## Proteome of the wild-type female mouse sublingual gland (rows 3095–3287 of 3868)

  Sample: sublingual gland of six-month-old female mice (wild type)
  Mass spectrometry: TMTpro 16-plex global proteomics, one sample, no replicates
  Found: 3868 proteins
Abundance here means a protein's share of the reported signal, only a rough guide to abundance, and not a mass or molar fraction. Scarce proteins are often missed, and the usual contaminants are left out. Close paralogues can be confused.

| Gene name | Protein id | Abundance (ppm) |
| --- | --- | --- |
| Pvalb | P32848 | 16 |
| Rras2 | P62071 | 16 |
| Phykpl | Q8R1K4 | 16 |
| Fabp3 | P11404 | 16 |
| Trappc11 | B2RXC1 | 16 |
| Tomm5 | B1AXP6 | 16 |
| Lrch1 | P62046 | 16 |
| Acp2 | P24638 | 16 |
| Rab3a | P63011 | 16 |
| Impa2 | Q91UZ5 | 16 |
| Taco1 | Q8K0Z7 | 16 |
| Trip12 | G5E870 | 16 |
| Mmab | Q9D273 | 16 |
| Arhgap45 | Q3TBD2 | 16 |
| Cib1 | Q9Z0F4 | 16 |
| Timm17b | Q9Z0V7 | 16 |
| Arhgef16 | Q3U5C8 | 16 |
| Tab1 | Q8CF89 | 16 |
| Ppp2r5c | Q60996 | 16 |
| Nxf1 | Q99JX7 | 16 |
| Hsd11b1 | P50172 | 16 |
| Mad1l1 | Q9WTX8 | 16 |
| Vipas39 | Q8BGQ1 | 16 |
| Pgam5 | Q8BX10 | 16 |
| Akt1s1 | Q9D1F4 | 16 |
| Mrpl15 | Q9CPR5 | 16 |
| Tmlhe | Q91ZE0 | 16 |
| Exosc2 | Q8VBV3 | 16 |
| Vcpip1 | Q8CDG3 | 16 |
| Trappc13 | Q3TIR1 | 16 |
| Enpp4 | Q8BTJ4 | 16 |
| Rnaseh2b | Q80ZV0 | 16 |
| Rmc1 | Q8VC42 | 15 |
| Lman2l | P59481 | 15 |
| Kank4 | Q6P9J5 | 15 |
| Scamp2 | Q9ERN0 | 15 |
| Gtf2a2 | Q80ZM7 | 15 |
| Cnot3 | Q8K0V4 | 15 |
| Pcgf2 | P23798 | 15 |
| Nup58 | Q8R332 | 15 |
| Ahcyl2 | Q68FL4 | 15 |
| Epm2aip1 | Q8VEH5 | 15 |
| Dnase2 | P56542 | 15 |
| Coa3 | Q9D2R6 | 15 |
| Slc9a7 | Q8BLV3 | 15 |
| Aspscr1 | Q8VBT9 | 15 |
| Ndrg3 | Q9QYF9 | 15 |
| Tanc1 | Q0VGY8 | 15 |
| L1cam | P11627 | 15 |
| Wdr18 | Q4VBE8 | 15 |
| Stat5b | P42232 | 15 |
| Mrpl9 | Q99N94 | 15 |
| Naa35 | Q6PHQ8 | 15 |
| Vti1a | O89116 | 15 |
| Coq3 | Q8BMS4 | 15 |
| Slc25a18 | Q9DB41 | 15 |
| Hscb | Q8K3A0 | 15 |
| Ncoa5 | Q91W39 | 15 |
| Smyd5 | Q3TYX3 | 15 |
| Ankrd13a | Q80UP5 | 15 |
| Fam174b | Q8K064 | 15 |
| Dhodh | O35435 | 15 |
| Nudt3 | Q9JI46 | 15 |
| Fip1l1 | Q9D824 | 15 |
| Phlda1 | Q62392 | 15 |
| Fmr1 | P35922 | 15 |
| Slc7a1 | Q09143 | 15 |
| Insr | P15208 | 15 |
| Pon1 | P52430 | 15 |
| Ndufb7 | Q9CR61 | 15 |
| Mtres1 | Q9CQF4 | 15 |
| Arhgef12 | Q8R4H2 | 15 |
| Dpm3 | Q9D1Q4 | 15 |
| Ccl28 | Q9JIL2 | 15 |
| Septin11 | Q8C1B7 | 15 |
| Clasp1 | Q80TV8 | 15 |
| Amdhd2 | Q8JZV7 | 15 |
| Pla2g15 | Q8VEB4 | 15 |
| Tlr3 | Q99MB1 | 15 |
| Ppm1h | Q3UYC0 | 15 |
| Ivns1abp | Q920Q8 | 14 |
| Pus10 | Q9D3U0 | 14 |
| Fntb | Q8K2I1 | 14 |
| Slc25a51 | Q5HZI9 | 14 |
| Tubg1 | P83887 | 14 |
| Usp6nl | Q80XC3 | 14 |
| Ndufaf1 | Q9CWX2 | 14 |
| Nipsnap1 | O55125 | 14 |
| Cpn2 | Q9DBB9 | 14 |
| Pym1 | Q8CHP5 | 14 |
| Eif2ak2 | Q03963 | 14 |
| Vac14 | Q80WQ2 | 14 |
| Amfr | Q9R049 | 14 |
| Gatd1 | Q8BFQ8 | 14 |
| Exoc5 | Q3TPX4 | 14 |
| Pin1 | Q9QUR7 | 14 |
| Ogfod3 | Q9D136 | 14 |
| Tmem238 | A9JSM3 | 14 |
| Sqstm1 | Q64337 | 14 |
| Pstpip2 | Q99M15 | 14 |
| Chmp6 | P0C0A3 | 14 |
| Scyl3 | Q9DBQ7 | 14 |
| Abcb10 | Q9JI39 | 14 |
| Utp14a | Q640M1 | 14 |
| Yme1l1 | O88967 | 14 |
| Eml4 | Q3UMY5 | 14 |
| Tecpr1 | Q80VP0 | 14 |
| Ptpn9 | O35239 | 14 |
| Pgap1 | Q3UUQ7 | 14 |
| Washc1 | Q8VDD8 | 14 |
| Ensa | P60840 | 14 |
| Atxn10 | P28658 | 14 |
| Trappc9 | Q3U0M1 | 14 |
| Etfrf1 | Q91V16 | 14 |
| Lpl | P11152 | 14 |
| Arap1 | Q4LDD4 | 14 |
| Azgp1 | Q64726 | 14 |
| Fsd1l | Q8BYN5 | 14 |
| Tbc1d9b | Q5SVR0 | 14 |
| Acsm1 | Q91VA0 | 14 |
| Necap1 | Q9CR95 | 14 |
| Glmp | Q9JHJ3 | 14 |
| B3gat3 | P58158 | 14 |
| Avl9 | Q80U56 | 14 |
| Csnk2a2 | O54833 | 14 |
| Serpinf1 | P97298 | 14 |
| Plscr1 | Q9JJ00 | 14 |
| Sigmar1 | O55242 | 14 |
| Ube3c | Q80U95 | 14 |
| Gpr89 | Q8BS95 | 14 |
| Mark2 | Q05512 | 14 |
| Akap10 | O88845 | 14 |
| Ndst1 | Q3UHN9 | 14 |
| Slc12a9 | Q99MR3 | 14 |
| Mrps22 | Q9CXW2 | 14 |
| Abhd12 | Q99LR1 | 14 |
| Me2 | Q99KE1 | 14 |
| Acsl4 | Q9QUJ7 | 14 |
| Mcu | Q3UMR5 | 14 |
| Rasal1 | Q9Z268 | 14 |
| Spats2 | Q8K1N4 | 14 |
| Coq8a | Q60936 | 14 |
| Th | P24529 | 14 |
| Armh3 | Q6PD19 | 14 |
| Pold2 | O35654 | 14 |
| Rdh13 | Q8CEE7 | 14 |
| Ints7 | Q7TQK1 | 13 |
| Ppp1r9b | Q6R891 | 13 |
| Cadm1 | Q8R5M8 | 13 |
| Plvap | Q91VC4 | 13 |
| Itprid2 | Q922B9 | 13 |
| Trim33 | Q99PP7 | 13 |
| Fen1 | P39749 | 13 |
| Rab4b | Q91ZR1 | 13 |
| Bcs1l | Q9CZP5 | 13 |
| Fam120c | Q8C3F2 | 13 |
| Diaph2 | O70566 | 13 |
| Mtus1 | Q5HZI1 | 13 |
| Epn1 | Q80VP1 | 13 |
| Scrn3 | Q3TMH2 | 13 |
| Itih3 | Q61704 | 13 |
| Eif4ebp2 | P70445 | 13 |
| Enah | Q03173 | 13 |
| Ppp1r10 | Q80W00 | 13 |
| Dcaf8 | Q8N7N5 | 13 |
| Inpp5a | Q7TNC9 | 13 |
| Shroom2 | A2ALU4 | 13 |
| Jtb | O88824 | 13 |
| Exosc9 | Q9JHI7 | 13 |
| Ccdc88a | Q5SNZ0 | 13 |
| Cygb | Q9CX80 | 13 |
| Naaa | Q9D7V9 | 13 |
| Ppl | Q9R269 | 13 |
| Rtn1 | Q8K0T0 | 13 |
| Rprd2 | Q6NXI6 | 13 |
| Clstn1 | Q9EPL2 | 13 |
| Dido1 | Q8C9B9 | 13 |
| Ddx27 | Q921N6 | 13 |
| Abhd5 | Q9DBL9 | 13 |
| Dohh | Q99LN9 | 13 |
| Usp10 | P52479 | 13 |
| Nt5c2 | Q3V1L4 | 13 |
| Frmd8 | Q3UFK8 | 13 |
| Cers2 | Q924Z4 | 13 |
| Smpdl3a | P70158 | 13 |
| Cdc73 | Q8JZM7 | 13 |
| B3gnt6 | Q3USF0 | 13 |
| Rela | Q04207 | 13 |
| Tjp3 | Q9QXY1 | 13 |
| Itih5 | Q8BJD1 | 12 |
| Larp7 | Q05CL8 | 12 |
| Nudt9 | Q8BVU5 | 12 |
| Nudt19 | P11930 | 12 |